== Xenopus laevis pls3.S Plastin-3 isoform X1 ==

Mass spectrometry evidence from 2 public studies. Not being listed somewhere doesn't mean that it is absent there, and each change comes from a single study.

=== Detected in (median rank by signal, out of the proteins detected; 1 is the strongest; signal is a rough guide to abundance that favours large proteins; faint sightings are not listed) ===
  oocytes; #1400 of 5100 (1 study)

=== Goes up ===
  dexamethasone (48 h) vs not induced [Xenopus laevis A6-MCI kidney epithelial cells (inducible Multicilin)]: 1.5-fold (n=3)
  dexamethasone (72 h) vs not induced [Xenopus laevis A6-MCI kidney epithelial cells (inducible Multicilin)]: 1.7-fold (n=3)